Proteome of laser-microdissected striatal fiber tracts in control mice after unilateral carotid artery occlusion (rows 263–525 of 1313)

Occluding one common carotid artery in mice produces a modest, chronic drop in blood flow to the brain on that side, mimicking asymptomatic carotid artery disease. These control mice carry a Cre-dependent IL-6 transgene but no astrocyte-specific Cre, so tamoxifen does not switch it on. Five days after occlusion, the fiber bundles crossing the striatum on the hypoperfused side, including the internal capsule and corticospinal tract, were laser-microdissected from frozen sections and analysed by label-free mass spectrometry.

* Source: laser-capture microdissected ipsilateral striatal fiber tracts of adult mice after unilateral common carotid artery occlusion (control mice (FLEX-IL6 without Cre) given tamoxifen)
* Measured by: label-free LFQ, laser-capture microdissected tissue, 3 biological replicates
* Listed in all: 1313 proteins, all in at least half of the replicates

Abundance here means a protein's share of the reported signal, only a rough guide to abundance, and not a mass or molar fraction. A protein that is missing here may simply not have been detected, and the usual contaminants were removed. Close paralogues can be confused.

* Tnr Tenascin-R | 400 ppm
* Sfxn3 Sideroflexin-3 | 390 ppm
* Sh3bgrl3 SH3 domain-binding glutamic acid-rich-like protein 3 | 390 ppm
* Vdac3 Non-selective voltage-gated ion channel VDAC3 | 390 ppm
* Dpysl5 Dihydropyrimidinase-related protein 5 | 390 ppm
* Rhoa Transforming protein RhoA | 390 ppm
* Pdha1 Pyruvate dehydrogenase E1 component subunit alpha, somatic form, mitochondrial | 380 ppm
* Sdha Succinate dehydrogenase [ubiquinone] flavoprotein subunit, mitochondrial | 380 ppm
* Atp5mf ATP synthase F(0) complex subunit f, mitochondrial | 380 ppm
* Ran GTP-binding nuclear protein Ran | 380 ppm
* Synj1 Synaptojanin-1 | 380 ppm
* Uqcrfs1 Cytochrome b-c1 complex subunit Rieske, mitochondrial | 380 ppm
* Ndufs1 NADH-ubiquinone oxidoreductase 75 kDa subunit, mitochondrial | 370 ppm
* Tufm Elongation factor Tu, mitochondrial | 370 ppm
* Rala Ras-related protein Ral-A | 370 ppm
* Hnrnpk Heterogeneous nuclear ribonucleoprotein K | 370 ppm
* Hsph1 Heat shock protein 105 kDa | 360 ppm
* Hspa5 Endoplasmic reticulum chaperone BiP | 360 ppm
* Calr Calreticulin | 360 ppm
* Plcb1 1-phosphatidylinositol 4,5-bisphosphate phosphodiesterase beta-1 | 360 ppm
* Csrp1 Cysteine and glycine-rich protein 1 | 360 ppm
* Sirpa Tyrosine-protein phosphatase non-receptor type substrate 1 | 350 ppm
* Gnai1 Guanine nucleotide-binding protein G(i) subunit alpha-1 | 350 ppm
* Usp5 Ubiquitin carboxyl-terminal hydrolase 5 | 350 ppm
* Suclg1 Succinate--CoA ligase [ADP/GDP-forming] subunit alpha, mitochondrial | 350 ppm
* Cadm2 Cell adhesion molecule 2 | 350 ppm
* Fabp3 Fatty acid-binding protein, heart | 350 ppm
* Ogdh 2-oxoglutarate dehydrogenase complex component E1 | 350 ppm
* Add1 Alpha-adducin | 340 ppm
* Ncdn Neurochondrin | 340 ppm
* Cisd1 CDGSH iron-sulfur domain-containing protein 1 | 340 ppm
* Hnrnpu Heterogeneous nuclear ribonucleoprotein U | 340 ppm
* Calb1 Calbindin | 340 ppm
* Palm Paralemmin-1 | 330 ppm
* Nfasc Neurofascin | 330 ppm
* Rhog Rho-related GTP-binding protein RhoG | 330 ppm
* Pygb Glycogen phosphorylase, brain form | 330 ppm
* Clta Clathrin light chain A | 330 ppm
* Capza2 F-actin-capping protein subunit alpha-2 | 320 ppm
* Ermn Ermin | 320 ppm
* Mif Macrophage migration inhibitory factor | 320 ppm
* Txn Thioredoxin | 320 ppm
* Taldo1 Transaldolase | 320 ppm
* Ptprz1 Receptor-type tyrosine-protein phosphatase zeta | 310 ppm
* Ndufa8 NADH dehydrogenase [ubiquinone] 1 alpha subcomplex subunit 8 | 310 ppm
* Dlst Dihydrolipoyllysine-residue succinyltransferase component of 2-oxoglutarate dehydrogenase complex, mitochondrial | 310 ppm
* Rab1a small monomeric GTPase | 310 ppm
* Gng12 Guanine nucleotide-binding protein G(I)/G(S)/G(O) subunit gamma-12 | 310 ppm
* Mapre3 Microtubule-associated protein RP/EB family member 3 | 310 ppm
* Rhob Rho-related GTP-binding protein RhoB | 310 ppm
* Hint1 Adenosine 5'-monophosphoramidase HINT1 | 300 ppm
* Ppp2r2a Serine/threonine-protein phosphatase 2A 55 kDa regulatory subunit B alpha isoform | 300 ppm
* H2ac20/Hist2h2aa1 Histone H2A type 2-C | 300 ppm
* Rab6b Ras-related protein Rab-6B | 300 ppm
* Fth1 Ferritin heavy chain | 300 ppm
* Ppp1r7 Protein phosphatase 1 regulatory subunit 7 | 300 ppm
* Alb Albumin | 300 ppm
* Sptbn2 Spectrin beta chain | 300 ppm
* Anxa5 Annexin A5 | 300 ppm
* Bcan Brevican core protein | 300 ppm
* Pura Transcriptional activator protein Pur-alpha | 290 ppm
* Aak1 AP2-associated protein kinase 1 | 290 ppm
* Glo1 Lactoylglutathione lyase | 290 ppm
* Lsamp Limbic system-associated membrane protein | 290 ppm
* Pafah1b1 Platelet-activating factor acetylhydrolase IB subunit beta | 290 ppm
* Uqcrh Cytochrome b-c1 complex subunit 6, mitochondrial | 290 ppm
* Cdc42 Cell division control protein 42 homolog | 290 ppm
* Pea15 Astrocytic phosphoprotein PEA-15 | 280 ppm
* Napg Gamma-soluble NSF attachment protein | 280 ppm
* Hmgb1 High mobility group protein B1 | 280 ppm
* Baiap2 BAR/IMD domain-containing adapter protein 2 | 280 ppm
* Ncl Nucleolin | 280 ppm
* Cct5 T-complex protein 1 subunit epsilon | 280 ppm
* Ctsd Cathepsin D | 280 ppm
* Rap1gds1 Rap1 GTPase-GDP dissociation stimulator 1 | 280 ppm
* Aldh5a1 Succinate-semialdehyde dehydrogenase, mitochondrial | 280 ppm
* Scrn1 Secernin-1 | 280 ppm
* Npepps Puromycin-sensitive aminopeptidase | 280 ppm
* Actr1a Alpha-centractin | 280 ppm
* Slc25a12 Electrogenic aspartate/glutamate antiporter SLC25A12, mitochondrial | 270 ppm
* Dnm1l Dynamin-1-like protein | 270 ppm
* Prrt2 Proline-rich transmembrane protein 2 | 270 ppm
* Pde1b Dual specificity calcium/calmodulin-dependent 3',5'-cyclic nucleotide phosphodiesterase 1B | 270 ppm
* Mpp2 MAGUK p55 subfamily member 2 | 270 ppm
* Map4 Microtubule-associated protein 4 | 270 ppm
* Ube2v1 Ubiquitin-conjugating enzyme E2 variant 1 | 270 ppm
* Ndrg2 Protein NDRG2 | 260 ppm
* Atp1b2 Sodium/potassium-transporting ATPase subunit beta-2 | 260 ppm
* Ndufa10 NADH dehydrogenase [ubiquinone] 1 alpha subcomplex subunit 10, mitochondrial | 260 ppm
* Lasp1 LIM and SH3 domain protein 1 | 260 ppm
* Cyc1 Cytochrome c1, heme protein, mitochondrial | 260 ppm
* Eif4h Eukaryotic translation initiation factor 4H | 260 ppm
* Dctn2 Dynactin subunit 2 | 250 ppm
* Atp5f1d ATP synthase F(1) complex subunit delta, mitochondrial | 250 ppm
* Prkar2b cAMP-dependent protein kinase type II-beta regulatory subunit | 250 ppm
* Atp5mg ATP synthase F(0) complex subunit g, mitochondrial | 250 ppm
* Prkcg Protein kinase C gamma type | 250 ppm
* Cap2 Adenylyl cyclase-associated protein 2 | 250 ppm
* Gng2 Guanine nucleotide-binding protein G(I)/G(S)/G(O) subunit gamma-2 | 250 ppm
* Mapk1 Mitogen-activated protein kinase 1 | 250 ppm
* Phb2 Prohibitin-2 | 250 ppm
* Cotl1 Coactosin-like protein | 250 ppm
* Phb1 Prohibitin 1 | 240 ppm
* Anxa6 Annexin A6 | 240 ppm
* Capzb F-actin-capping protein subunit beta | 240 ppm
* Atp6v0c V-type proton ATPase 16 kDa proteolipid subunit c | 240 ppm
* Akr1b1 Aldo-keto reductase family 1 member B1 | 240 ppm
* Add2 Beta-adducin | 240 ppm
* Psd3 PH and SEC7 domain-containing protein 3 | 240 ppm
* Ntm Neurotrimin | 240 ppm
* Shank1 SH3 and multiple ankyrin repeat domains protein 1 | 240 ppm
* Cox7a2 Cytochrome c oxidase subunit 7A2, mitochondrial | 240 ppm
* Dlg4 Disks large homolog 4 | 240 ppm
* Tcp1 T-complex protein 1 subunit alpha | 240 ppm
* Cand1 Cullin-associated NEDD8-dissociated protein 1 | 240 ppm
* Akr1a1 Aldo-keto reductase family 1 member A1 | 240 ppm
* Syp Synaptophysin | 230 ppm
* Coro1a Coronin-1A | 230 ppm
* Gpm6b Neuronal membrane glycoprotein M6-b | 230 ppm
* S100b Protein S100-B | 230 ppm
* Cd47 Leukocyte surface antigen CD47 | 230 ppm
* Rplp2 Large ribosomal subunit protein P2 | 230 ppm
* Cyfip2 Cytoplasmic FMR1-interacting protein 2 | 230 ppm
* Atp6v1c1 V-type proton ATPase subunit C 1 | 230 ppm
* Plec Plectin | 220 ppm
* Cct6a T-complex protein 1 subunit zeta | 220 ppm
* Rab7a Ras-related protein Rab-7a | 220 ppm
* Slc3a2 Amino acid transporter heavy chain SLC3A2 | 220 ppm
* Arf1/Arf3/Arf2 ADP-ribosylation factor 1 | 220 ppm
* Arpc2 Actin-related protein 2/3 complex subunit 2 | 220 ppm
* Tf Serotransferrin | 220 ppm
* Atp6v1f V-type proton ATPase subunit F | 220 ppm
* Hspa4l Heat shock 70 kDa protein 4L | 220 ppm
* Cct2 T-complex protein 1 subunit beta | 220 ppm
* Rtn4 Reticulon-4 | 220 ppm
* Omg Oligodendrocyte-myelin glycoprotein | 220 ppm
* Otub1 Ubiquitin thioesterase OTUB1 | 220 ppm
* Cct8 T-complex protein 1 subunit theta | 220 ppm
* Enpp6 Glycerophosphocholine cholinephosphodiesterase ENPP6 | 210 ppm
* Slc8a2 Sodium/calcium exchanger 2 | 210 ppm
* Cd9 CD9 antigen | 210 ppm
* Myl6 Myosin light polypeptide 6 | 210 ppm
* Ndufa2 NADH dehydrogenase [ubiquinone] 1 alpha subcomplex subunit 2 | 210 ppm
* Ndufa6 NADH dehydrogenase [ubiquinone] 1 alpha subcomplex subunit 6 | 210 ppm
* Hnrnpa1 Heterogeneous nuclear ribonucleoprotein A1 | 210 ppm
* Cryab Alpha-crystallin B chain | 210 ppm
* Tceal3 Transcription elongation factor A protein-like 3 | 200 ppm
* Psmd9 26S proteasome non-ATPase regulatory subunit 9 | 200 ppm
* Sdhb Succinate dehydrogenase [ubiquinone] iron-sulfur subunit, mitochondrial | 200 ppm
* Cplx2 Complexin-2 | 200 ppm
* Ndufa7 NADH dehydrogenase [ubiquinone] 1 alpha subcomplex subunit 7 | 200 ppm
* Ptms Parathymosin | 200 ppm
* Rab11b/Rab11a Ras-related protein Rab-11B | 200 ppm
* Ube2n Ubiquitin-conjugating enzyme E2 N | 200 ppm
* Cox6a1 Cytochrome c oxidase subunit 6A1, mitochondrial | 200 ppm
* Epb41l2 Band 4.1-like protein 2 | 200 ppm
* Cct3 T-complex protein 1 subunit gamma | 200 ppm
* Camkv CaM kinase-like vesicle-associated protein | 200 ppm
* Cplx1 Complexin-1 | 200 ppm
* Tmod2 Tropomodulin-2 | 200 ppm
* Map1lc3a Microtubule-associated protein 1 light chain 3 alpha | 200 ppm
* Hsp90b1 Endoplasmin | 200 ppm
* Phf24 PHD finger protein 24 | 200 ppm
* Rtn3 Reticulon-3 | 190 ppm
* Nme1 Nucleoside diphosphate kinase A | 190 ppm
* Msn Moesin | 190 ppm
* Epb41l1 Band 4.1-like protein 1 | 190 ppm
* Atp6v0d1 V-type proton ATPase subunit d 1 | 190 ppm
* Rapgef4 Rap guanine nucleotide exchange factor 4 | 190 ppm
* Cox7c Cytochrome c oxidase subunit 7C, mitochondrial | 190 ppm
* Gpd1 Glycerol-3-phosphate dehydrogenase [NAD(+)], cytoplasmic | 190 ppm
* Pcp4l1 Purkinje cell protein 4-like protein 1 | 190 ppm
* Ppp2ca Serine/threonine-protein phosphatase 2A catalytic subunit alpha isoform | 190 ppm
* Ndufb10 NADH dehydrogenase [ubiquinone] 1 beta subcomplex subunit 10 | 190 ppm
* Oxr1 Oxidation resistance protein 1 | 190 ppm
* Vcan Versican core protein | 190 ppm
* Impa1 Inositol monophosphatase 1 | 190 ppm
* Rab10 Ras-related protein Rab-10 | 190 ppm
* H2az1/H2az2 Histone H2A.Z | 190 ppm
* Ndufab1 Acyl carrier protein, mitochondrial | 190 ppm
* Ndufb4 NADH dehydrogenase [ubiquinone] 1 beta subcomplex subunit 4 | 190 ppm
* Rps8 Small ribosomal subunit protein eS8 | 180 ppm
* Pak1 Serine/threonine-protein kinase PAK 1 | 180 ppm
* Actr2 Actin-related protein 2 | 180 ppm
* Ncan Neurocan core protein | 180 ppm
* Phyhipl Phytanoyl-CoA hydroxylase-interacting protein-like | 180 ppm
* Ppp1ca Serine/threonine-protein phosphatase PP1-alpha catalytic subunit | 180 ppm
* Cct4 T-complex protein 1 subunit delta | 180 ppm
* Dnm2 Dynamin-2 | 180 ppm
* Opa1 Dynamin-like GTPase OPA1, mitochondrial | 180 ppm
* Crip2 Cysteine-rich protein 2 | 180 ppm
* Septin6 Septin-6 | 180 ppm
* Ndufs4 NADH dehydrogenase [ubiquinone] iron-sulfur protein 4, mitochondrial | 180 ppm
* Uqcrq Cytochrome b-c1 complex subunit 8 | 180 ppm
* Echs1 Enoyl-CoA hydratase, mitochondrial | 170 ppm
* Gls Glutaminase kidney isoform, mitochondrial | 170 ppm
* Mapre2 Microtubule-associated protein RP/EB family member 2 | 170 ppm
* Rab5c Ras-related protein Rab-5C | 170 ppm
* Hras GTPase HRas | 170 ppm
* Cadm3 Cell adhesion molecule 3 | 170 ppm
* Hprt1 Hypoxanthine-guanine phosphoribosyltransferase | 170 ppm
* Ndrg1 Protein NDRG1 | 170 ppm
* Rpl4 Large ribosomal subunit protein uL4 | 170 ppm
* Mtatp8 ATP synthase F(0) complex subunit 8 | 170 ppm
* Septin4 Septin-4 | 160 ppm
* Ly6h Lymphocyte antigen 6H | 160 ppm
* Fasn Fatty acid synthase | 160 ppm
* Nipsnap1 Protein NipSnap homolog 1 | 160 ppm
* Opcml Opioid binding protein/cell adhesion molecule-like | 160 ppm
* Gltp Glycolipid transfer protein | 160 ppm
* Atp6v1d V-type proton ATPase subunit D | 160 ppm
* Prdx3 Thioredoxin-dependent peroxide reductase, mitochondrial | 160 ppm
* Mtpn Myotrophin | 160 ppm
* Alcam CD166 antigen | 160 ppm
* Rpl7a Large ribosomal subunit protein eL8 | 160 ppm
* Rab14 Ras-related protein Rab-14 | 160 ppm
* Lgi1 Leucine-rich glioma-inactivated protein 1 | 160 ppm
* Gnaq Guanine nucleotide-binding protein G(q) subunit alpha | 150 ppm
* Apod Apolipoprotein D | 150 ppm
* Rps25 Small ribosomal subunit protein eS25 | 150 ppm
* Arpc3 Actin-related protein 2/3 complex subunit 3 | 150 ppm
* Fabp5 Fatty acid-binding protein 5 | 150 ppm
* Ndufa13 NADH dehydrogenase [ubiquinone] 1 alpha subcomplex subunit 13 | 150 ppm
* Rpl6 Large ribosomal subunit protein eL6 | 150 ppm
* Aldh2 Aldehyde dehydrogenase, mitochondrial | 150 ppm
* Ndufc2 NADH dehydrogenase [ubiquinone] 1 subunit C2 | 150 ppm
* Atp5f1e ATP synthase F(1) complex subunit epsilon, mitochondrial | 150 ppm
* Timm9 Mitochondrial import inner membrane translocase subunit Tim9 | 150 ppm
* Ensa Alpha-endosulfine | 150 ppm
* Acly ATP-citrate synthase | 150 ppm
* Rps16 Small ribosomal subunit protein uS9 | 150 ppm
* Nsfl1c NSFL1 cofactor p47 | 150 ppm
* Pitpna Phosphatidylinositol transfer protein alpha isoform | 150 ppm
* Arpc1a Actin-related protein 2/3 complex subunit 1A | 150 ppm
* Gsn Gelsolin | 140 ppm
* Sv2a Synaptic vesicle glycoprotein 2A | 140 ppm
* Cttn Src substrate cortactin | 140 ppm
* Cfl2 Cofilin-2 | 140 ppm
* Hagh Hydroxyacylglutathione hydrolase, mitochondrial | 140 ppm
* Canx Calnexin | 140 ppm
* Sfpq Splicing factor, proline- and glutamine-rich | 140 ppm
* Prkacb cAMP-dependent protein kinase catalytic subunit beta | 140 ppm
* Lap3 Cytosol aminopeptidase | 140 ppm
* Pcmt1 Protein-L-isoaspartate(D-aspartate) O-methyltransferase | 140 ppm
* Gpd2 Glycerol-3-phosphate dehydrogenase, mitochondrial | 140 ppm
* Ndufv1 NADH dehydrogenase [ubiquinone] flavoprotein 1, mitochondrial | 140 ppm
* Dynlrb1 Dynein light chain roadblock-type 1 | 140 ppm
* Pde10a cAMP and cAMP-inhibited cGMP 3',5'-cyclic phosphodiesterase 10A | 140 ppm
* Synpo Synaptopodin | 140 ppm
* Napa Alpha-soluble NSF attachment protein | 130 ppm
* Anp32a Acidic leucine-rich nuclear phosphoprotein 32 family member A | 130 ppm
* Rps3a Small ribosomal subunit protein eS1 | 130 ppm
* Hnrnpl Heterogeneous nuclear ribonucleoprotein L | 130 ppm
* Rps7 Small ribosomal subunit protein eS7 | 130 ppm
* Ndufa9 NADH dehydrogenase [ubiquinone] 1 alpha subcomplex subunit 9, mitochondrial | 130 ppm
* Rps19 Small ribosomal subunit protein eS19 | 130 ppm
* Cadps Calcium-dependent secretion activator 1 | 130 ppm
* Glod4 Glyoxalase domain-containing protein 4 | 130 ppm
* Septin2 Septin-2 | 130 ppm
* Rab2a/Rab2b Ras-related protein Rab-2A | 130 ppm
* Skp1 S-phase kinase-associated protein 1 | 130 ppm
* Rpl18 Large ribosomal subunit protein eL18 | 130 ppm
* Sars1 Serine--tRNA ligase, cytoplasmic | 120 ppm